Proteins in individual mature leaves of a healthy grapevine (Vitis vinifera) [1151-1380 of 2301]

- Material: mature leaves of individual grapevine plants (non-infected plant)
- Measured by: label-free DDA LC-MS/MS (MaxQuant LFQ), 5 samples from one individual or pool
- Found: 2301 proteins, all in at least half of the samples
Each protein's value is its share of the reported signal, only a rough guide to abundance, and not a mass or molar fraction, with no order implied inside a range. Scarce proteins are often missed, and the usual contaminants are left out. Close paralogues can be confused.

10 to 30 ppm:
accD (Acetyl-coenzyme A carboxylase carboxyl transferase subunit beta, chloroplastic) [Q0ZJ11]; atp8 (ATPase subunit 8) [B6VJW7]; B2ZP02 (Beta-1,3-glucanase); CHI2/CHI1 (Chalcone--flavanone isomerase 2) [A5ANT9]; CTr8 (Copper transporter) [E9LK45]; ndhI (NAD(P)H-quinone oxidoreductase subunit I, chloroplastic) [Q0ZIW4]; OPR3 (12-oxophytodienoate reductase 3 protein) [D7TCG0]; PFP-BETA (Pyrophosphate--fructose 6-phosphate 1-phosphotransferase subunit beta) [D7TR81].
pVvSPDS (spermidine synthase) [D7TNQ7]; Q6YH15 (3-phosphoshikimate 1-carboxyvinyltransferase); rps4 (Small ribosomal subunit protein uS4c) [Q0ZJ18]; Rps5 (Uncharacterized protein) [D7TDS1]; TIC214 (Protein TIC 214) [Q0ZIW0]; VITISV_000871 (Acyl-coenzyme A oxidase) [A5BXR2]; VITISV_002057 (phosphoribosylformylglycinamidine cyclo-ligase) [A5BS32]; VITISV_002662 (DNA/RNA-binding protein Alba-like domain-containing protein) [A5AQI6].
VITISV_002973 (Nucleoside phosphorylase domain-containing protein) [D7TBK4]; VITISV_004513 (Coatomer subunit beta) [A5AWP2]; VITISV_009897 (4-hydroxy-4-methyl-2-oxoglutarate aldolase) [A5C7K4]; VITISV_012454 (Dihydrodipicolinate reductase-like protein CRR1, chloroplastic) [A5BWJ3]; VITISV_012500 (1,2-dihydroxy-3-keto-5-methylthiopentene dioxygenase) [A5B5W6]; VITISV_013807 (MI domain-containing protein) [A5BU43]; VITISV_014431 (Ras-related protein RHN1) [A5AX18]; VITISV_016426 (Acetylornithine deacetylase) [A5BNC5].
VITISV_021053 (Band 7 domain-containing protein) [A5C9X5]; VITISV_021756 (PCI domain-containing protein) [A5BPX8]; VITISV_023376 (HMG box domain-containing protein) [A5BN89]; VITISV_024651 (Peptidylprolyl isomerase) [A5BH88]; VITISV_026281 (Magnesium transporter MRS2-11, chloroplastic) [A5C9Y2]; VITISV_026424 (PsbP C-terminal domain-containing protein) [A5BBL8]; VITISV_026634 (Reactive Intermediate Deaminase A, chloroplastic) [A5ATS8]; VITISV_028305 (Translocase of chloroplast) [A5BU26].
VITISV_029502 (proline--tRNA ligase) [A5BJK3]; VITISV_030413 (Carotene epsilon-monooxygenase) [A5BL03]; VITISV_038571 (NAP1-related protein 2) [A5AG47]; VITISV_039450 (UspA domain-containing protein) [A5BW05]; VITISV_043311 (MIF4G domain-containing protein) [A5CBT6]; VITISV_043507 (STI1 domain-containing protein) [A5BU73]; VITISV_044164 (Chlorophyllase) [A5B3M9]; VIT_00s0229g00020 (asparagine--tRNA ligase) [D7U3N1].
VIT_00s0229g00110 (Agenet domain-containing protein) [F6I040]; VIT_00s0250g00020 (Dual specificity protein phosphatase 4) [D7SYX3]; VIT_00s0259g00120 (Oligopeptide transporter 3) [D7SSK1]; VIT_00s0533g00020 (FAD-binding domain-containing protein) [D7TG98]; VIT_00s0612g00020 (Mitochondrial pyruvate carrier) [E0CNP5]; VIT_00s1206g00010 (Peptidase A1 domain-containing protein) [F6I7L9]; VIT_00s1372g00020 (GTP-binding protein YPTM2) [D7SZ58]; VIT_01s0010g01200 (Delta(24)-sterol reductase) [F6HGH6].
VIT_01s0010g02460 (Glyceraldehyde-3-phosphate dehydrogenase) [F6HG44]; VIT_01s0011g00730 (Alpha-1,4 glucan phosphorylase) [F6HF78]; VIT_01s0011g01300 (Rhamnogalacturonase A/B/Epimerase-like pectate lyase domain-containing protein) [F6HFT3]; VIT_01s0011g01460 (MGS-like domain-containing protein) [D7T9M8]; VIT_01s0011g02180 (RRM domain-containing protein) [F6HF46]; VIT_01s0011g03200 (GDT1 family protein) [D7T981]; VIT_01s0011g04910 (Carboxypeptidase) [F6HFI0]; VIT_01s0026g02410 (60S ribosomal protein L34) [A5C1J0].
VIT_01s0150g00200 (Peptidylprolyl isomerase) [D7TFJ5]; VIT_01s0150g00610 (DNA repair RAD52-like protein 2, chloroplastic) [F6HJ97]; VIT_02s0012g00560 (Tobamovirus multiplication protein 2A) [F6HTC8]; VIT_02s0012g02160 (Glycerol-3-phosphate acyltransferase, chloroplastic) [D7TTQ8]; VIT_02s0025g00280 (Histidine kinase/HSP90-like ATPase domain-containing protein) [F6HUM9]; VIT_02s0025g01410 (Long-chain-fatty-acid--CoA ligase) [D7TVF4]; VIT_02s0025g03530 (Glutamate--cysteine ligase, chloroplastic) [D7TVZ7]; VIT_02s0025g04560 (Amine oxidase) [F6HUI4].
VIT_03s0017g00640 (Dicarboxylate transporter 2.1, chloroplastic) [F6HTH8]; VIT_03s0017g01350 (40S ribosomal protein S6) [D7TUA2]; VIT_03s0038g00290 (V-type proton ATPase subunit a) [D7U5K0]; VIT_03s0038g00380 (D-ribulose kinase) [F6I198]; VIT_03s0063g00130 (40S ribosomal protein S16) [A5BX24]; VIT_03s0063g02300 (ATP-dependent Clp protease proteolytic subunit) [D7TPZ3]; VIT_04s0008g00490 (Profilin) [A5AQ89]; VIT_04s0008g00830 (NADH:ubiquinone oxidoreductase-like 20kDa subunit domain-containing protein) [F6H393].
VIT_04s0008g01410 (RanBD1 domain-containing protein) [D7STS9]; VIT_04s0008g01690 (Nitrilase/cyanide hydratase and apolipoprotein N-acyltransferase family protein) [F6H3R7]; VIT_04s0008g04690 (AAA+ ATPase domain-containing protein) [D7SUL9]; VIT_04s0008g05920 (Golgi SNAP receptor complex member 1) [D7SUY6]; VIT_04s0008g06210 (Flotillin-like) [F6H3V9]; VIT_04s0008g06540 (Eukaryotic translation initiation factor 5A) [A5C3I9]; VIT_04s0008g06720 (protein-serine/threonine phosphatase) [F6H341]; VIT_04s0008g06770 (MI domain-containing protein) [F6H343].
VIT_04s0008g06870 (Putative steroid-binding protein 3) [A5BA15]; VIT_04s0008g07020 (Rieske domain-containing protein) [D7SV72]; VIT_04s0023g01900 (AAA+ ATPase domain-containing protein) [F6GWV7]; VIT_05s0020g00720 (non-specific serine/threonine protein kinase) [A5CBM4]; VIT_05s0020g00880 (5'-nucleotidase domain-containing protein 4) [D7T698]; VIT_05s0020g01550 (isoleucine--tRNA ligase) [F6HDF8]; VIT_05s0020g01980 (Acyl carrier protein) [F6HDI1]; VIT_05s0020g03130 (Phytocyanin domain-containing protein) [D7T6V4].
VIT_05s0049g00180 (Delta(3)-Delta(2)-enoyl-CoA isomerase) [F6H8I1]; VIT_05s0051g00650 (Probable voltage-gated potassium channel subunit beta) [F6HS56]; VIT_05s0077g00030 (Ammonium transporter) [F6HX05]; VIT_05s0077g00410 (Stress-response A/B barrel domain-containing protein) [D7SYF3]; VIT_05s0077g01430 (Importin subunit alpha) [D7SY66]; VIT_05s0094g00420 (peptidylprolyl isomerase) [F6HAX0]; VIT_05s0094g00990 (Glycosyltransferase) [A5BTJ4]; VIT_05s0094g01110 (ACT domain-containing protein) [D7T2J8].
VIT_06s0004g00830 (Serine/threonine-protein phosphatase) [A5AT05]; VIT_06s0004g03000 (glutaminase) [F6GTZ8]; VIT_06s0004g04060 (Glutelin type-D 1) [A5ARE0]; VIT_06s0004g04930 (Oxysterol-binding protein-related protein 3C) [D7SKD8]; VIT_06s0004g07380 (Malonyl-CoA:ACP transacylase (MAT) domain-containing protein) [F6GUI7]; VIT_06s0009g02320 (4-(cytidine 5'-diphospho)-2-C-methyl-D-erythritol kinase) [D7T1C6]; VIT_06s0061g00080 (Saccharopine dehydrogenase NADP binding domain-containing protein) [D7SNG1]; VIT_06s0061g00460 (Lactoylglutathione lyase) [D7SND0].
VIT_06s0061g01120 (UDP-glucuronate decarboxylase) [D7SN69]; VIT_07s0005g00750 (Sucrose synthase) [A5C6H7]; VIT_07s0031g00680 (red chlorophyll catabolite reductase) [D7SVY1]; VIT_07s0031g00820 (Methionine aminopeptidase) [D7SVZ1]; VIT_07s0129g00320 (Formamidase) [F6HSU2]; VIT_07s0129g00620 (Metal transporter Nramp3) [F6HSW1]; VIT_07s0129g01040 (P-type ATPase A domain-containing protein) [D7TTE6]; VIT_08s0007g01980 (MPN domain-containing protein) [D7THA1].
VIT_08s0007g03620 (60S acidic ribosomal protein P2B) [D7TJ45]; VIT_08s0007g06150 (60S ribosomal protein L6) [F6HLL3]; VIT_08s0007g06890 (60S ribosomal protein L21-1) [A5C0T5]; VIT_08s0007g07260 (Tubulin alpha chain) [D7TI76]; VIT_08s0007g07350 (Uncharacterized protein) [F6HLB8]; VIT_08s0040g01400 (TPM domain-containing protein) [D7TQQ3]; VIT_08s0040g02420 (40S ribosomal protein S23) [F6HQZ2]; VIT_08s0040g02470 (inorganic diphosphatase) [D7TQG4].
VIT_08s0040g03320 (Arginine biosynthesis bifunctional protein ArgJ, chloroplastic) [D7TQ89]; VIT_08s0056g00620 (V-type proton ATPase subunit E) [F6HMT9]; VIT_08s0056g00710 (HIT domain-containing protein) [F6HMU5]; VIT_08s0056g01270 (Peptidase M50 domain-containing protein) [D7TL44]; VIT_08s0105g00490 (Glutaredoxin domain-containing protein) [D7SY25]; VIT_09s0002g01040 (Subtilisin-like protease SBT1.4) [F6HXV5]; VIT_09s0002g01450 (NAD(P)-binding domain-containing protein) [D7TZU0]; VIT_09s0002g02330 (Uncharacterized protein) [D7U016].
VIT_09s0002g02400 (PRA1 family protein) [F6HY30]; VIT_09s0002g02470 (Serine/threonine-protein phosphatase 2A 55 kDa regulatory subunit B) [F6HY34]; VIT_09s0002g03250 (Profilin) [A5ASF9]; VIT_09s0002g03390 (Phosphotransferase) [F6HY93]; VIT_09s0002g03930 (RuBisCO large subunit-binding protein subunit beta, chloroplastic) [D7U0E8]; VIT_09s0002g04010 (2Fe-2S ferredoxin-type domain-containing protein) [D7U0F6]; VIT_09s0002g04220 (Ras-related protein Rab7) [D7U0H2]; VIT_09s0096g00090 (Heat shock 70 kDa protein 17) [F6HS86].
VIT_10s0003g04360 (DNA damage-binding protein 1) [F6HLW1]; VIT_10s0003g04540 (Cationic amino acid transporter C-terminal domain-containing protein) [F6HLW9]; VIT_10s0042g00140 (Dihydroorotate dehydrogenase (quinone), mitochondrial) [F6HIN2]; VIT_10s0042g00800 (26S proteasome non-ATPase regulatory subunit 1 homolog) [D7TEW7]; VIT_11s0016g02350 (Methyltransferase type 11 domain-containing protein) [D7TB90]; VIT_11s0016g04250 (Fe-S cluster assembly factor HCF101, chloroplastic) [D7TBR9]; VIT_11s0037g00340 (Homoserine kinase) [F6HYK1]; VIT_11s0052g00290 (60S ribosomal protein L7-4) [F6GXJ2].
VIT_11s0052g00660 (Glucose-6-phosphate 1-epimerase) [D7SQC7]; VIT_11s0052g01380 (Calmodulin-binding protein 60 B) [D7SQ62]; VIT_11s0118g00720 (SNU114 homolog) [A5BRS2]; VIT_12s0028g01100 (NADP-dependent oxidoreductase domain-containing protein) [E0CU00]; VIT_12s0028g02660 (Acyl-coenzyme A oxidase) [F6H4X3]; VIT_12s0034g00080 (Glycosyltransferase) [F6H995]; VIT_12s0034g01140 (Basic blue protein) [D7T037]; VIT_12s0035g00280 (Transmembrane 9 superfamily member) [D7TGZ4].
VIT_12s0035g01210 (Cytochrome c domain-containing protein) [D7TGR0]; VIT_12s0035g01780 (NADPH-dependent pterin aldehyde reductase) [F6HK04]; VIT_12s0035g01840 (Cullin-associated NEDD8-dissociated protein 1) [F6HJZ9]; VIT_12s0035g02110 (Glutathione transferase) [F6HJY4]; VIT_12s0057g00670 (Uncharacterized protein) [F6HHM5]; VIT_12s0057g01270 (AMP-dependent synthetase/ligase domain-containing protein) [D7TD95]; VIT_12s0059g02150 (Aconitate hydratase) [D7TEL2]; VIT_13s0019g02360 (Delta-1-pyrroline-5-carboxylate synthase) [F6HNT7].
VIT_13s0019g03860 (ATP synthase subunit d, mitochondrial) [A5AY42]; VIT_13s0019g04190 (Chorismate synthase) [D7TMA3]; VIT_13s0047g01050 (valine--tRNA ligase) [D7TF60]; VIT_13s0067g03290 (Large ribosomal subunit protein uL10c) [F6HC67]; VIT_13s0067g03300 (Leucine aminopeptidase) [F6HC66]; VIT_13s0073g00250 (Uricase) [D7T3C6]; VIT_14s0006g03060 (30S ribosomal protein 3, chloroplastic) [F6HSE3]; VIT_14s0030g01520 (Cysteine synthase) [D7TUP8].
VIT_14s0030g01740 (Zeta-carotene desaturase) [D7TUM8]; VIT_14s0060g00230 (Pectin acetylesterase) [F6I4I8]; VIT_14s0060g01230 (Lon protease homolog, mitochondrial) [F6I4S4]; VIT_14s0060g01630 (Eukaryotic translation initiation factor 3 subunit A) [F6I4Q7]; VIT_14s0060g01680 (CTLH domain-containing protein) [D7U9Y9]; VIT_14s0066g01340 (Single-stranded DNA binding protein Ssb-like OB fold domain-containing protein) [F6HUZ8]; VIT_14s0066g01900 (Ferredoxin-thioredoxin reductase, catalytic chain) [D7TWV6]; VIT_14s0068g01370 (Translocon-associated protein subunit beta) [F6H446].
VIT_14s0083g01010 (DSBA-like thioredoxin domain-containing protein) [D7SMN4]; VIT_14s0108g00080 (V-type proton ATPase subunit) [A5ACR7]; VIT_14s0108g00870 (malate dehydrogenase) [F6H5T9]; VIT_14s0108g01040 (K Homology domain-containing protein) [D7SXE3]; VIT_14s0171g00270 (COP9 signalosome complex subunit 3) [D7UBF1]; VIT_14s0171g00490 (Glucose-6-phosphate 1-dehydrogenase) [D7UBH2]; VIT_15s0021g01370 (Uncharacterized protein) [F6GVB4]; VIT_15s0021g01420 (Hyaluronan/mRNA-binding protein domain-containing protein) [D7SLZ5].
VIT_15s0046g03520 (Phosphomannomutase) [D7UC38]; VIT_15s0046g03590 (Short-chain dehydrogenase/reductase) [D7UC32]; VIT_16s0050g01490 (Uncharacterized protein) [E0CUS6]; VIT_16s0098g00610 (SAM domain-containing protein) [F6H7A7]; VIT_16s0098g00850 (Caffeic acid 3-O-methyltransferase) [F6H775]; VIT_16s0100g00370 (valine--tRNA ligase) [F6HP70]; VIT_16s0100g01210 (SIS domain-containing protein) [D7TMR6]; VIT_16s0100g01280 (Cytochrome b5 heme-binding domain-containing protein) [A5C997].
VIT_17s0000g00870 (D-cysteine desulfhydrase) [F6I1V9]; VIT_17s0000g01200 (CBS domain-containing protein CBSCBSPB1) [D7SH03]; VIT_17s0000g01640 (Myb-like domain-containing protein) [F6GST5]; VIT_17s0000g01840 (3-oxoacyl-[acyl-carrier-protein] reductase) [D7SGU1]; VIT_17s0000g02520 (Uncharacterized protein) [D7SJ96]; VIT_17s0000g02910 (Microbial collagenase) [D7SJ64]; VIT_17s0000g06180 (AB hydrolase-1 domain-containing protein) [F6GT81]; VIT_17s0000g06280 (Geranylgeranyl diphosphate reductase, chloroplastic) [F6GT73].
VIT_17s0000g07450 (glycerophosphodiester phosphodiesterase) [D7SHZ8]; VIT_17s0000g07640 (Uncharacterized protein) [D7SHY4]; VIT_17s0000g07650 (aminobutyraldehyde dehydrogenase) [D7SHY3]; VIT_17s0000g08520 (Pantothenate kinase 2) [F6GSM7]; VIT_17s0000g09870 (MI domain-containing protein) [F6GTM6]; VIT_18s0001g00470 (L-ascorbate oxidase-like) [E0CQT6]; VIT_18s0001g00510 (Prolyl endopeptidase) [E0CQU0]; VIT_18s0001g03080 (LysM domain-containing protein) [F6H0S4].
VIT_18s0001g03850 (30S ribosomal protein S13, chloroplastic) [E0CRC2]; VIT_18s0001g07810 (HECT-type E3 ubiquitin transferase) [F6H151]; VIT_18s0001g11630 (Allene oxide synthase 1, chloroplastic) [F6H025]; VIT_18s0001g11750 (Small ribosomal subunit protein uS9c) [A5BPF9]; VIT_18s0001g12780 (ornithine carbamoyltransferase) [E0CQF4]; VIT_18s0001g12850 (50S ribosomal protein L31) [E0CQG2]; VIT_18s0089g00350 (dynamin GTPase) [D7SN01]; VIT_18s0089g01240 (CLP protease regulatory subunit CLPX3, mitochondrial) [F6GVW6].
VIT_18s0089g01390 (Ycf3-interacting protein 1, chloroplastic) [D7SMS4]; VIT_18s0117g00150 (RRM domain-containing protein) [F6GYT6]; VIT_18s0122g00890 (Dolichyl-diphosphooligosaccharide--protein glycosyltransferase subunit 1) [D7UDD5]; VIT_19s0014g01330 (Uroporphyrinogen decarboxylase) [F6H2N2]; VIT_19s0014g01390 (phosphoenolpyruvate carboxylase) [F6H2N7]; VIT_19s0014g01550 (MORF/ORRM1/DAG-like MORF domain-containing protein) [F6H1X2]; VIT_19s0014g01710 (EF-hand domain-containing protein) [E0CSC2]; VIT_19s0014g05310 (Protein transport protein Sec24-like) [E0CT66].
VIT_19s0015g01380 (Enhancer of mRNA-decapping protein 4) [F6I592]; VIT_19s0085g00040 (Ubiquitin-like domain-containing protein) [D7T0Y4]; VIT_19s0085g00500 (2,4-dienoyl-CoA reductase [(3E)-enoyl-CoA-producing]) [D7T0V6]; VIT_19s0090g00810 (Glutamine amidotransferase domain-containing protein) [F6HEQ3]; VIT_19s0090g01760 (NADH-ubiquinone oxidoreductase 21kDa subunit N-terminal domain-containing protein) [A5BYX3]; ycf4 (Photosystem I assembly protein Ycf4) [Q0ZJ09].